**CG10359 (GM10015p), Drosophila melanogaster [Q95S38]**

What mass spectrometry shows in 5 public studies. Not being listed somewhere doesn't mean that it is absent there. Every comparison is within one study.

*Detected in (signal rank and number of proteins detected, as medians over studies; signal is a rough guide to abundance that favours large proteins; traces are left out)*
• female reproductive tract  rank 530 of 1700 (1 study)
• midgut  rank 810 of 2400 (1 study)
• head  rank 2300 of 5300 (1 study)

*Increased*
• indirect flight muscles of adult Drosophila melanogaster; salm knockdown vs wild type: 4.4x (n=2)

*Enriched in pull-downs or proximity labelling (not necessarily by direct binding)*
• anti-HA pull-downs from body-wall carcass of third-instar Drosophila melanogaster larvae expressing the transgene in muscle (Mef2-GAL4); HA-LUBEL 1-872 pull-down vs LacZ control: 9.4x (n=2)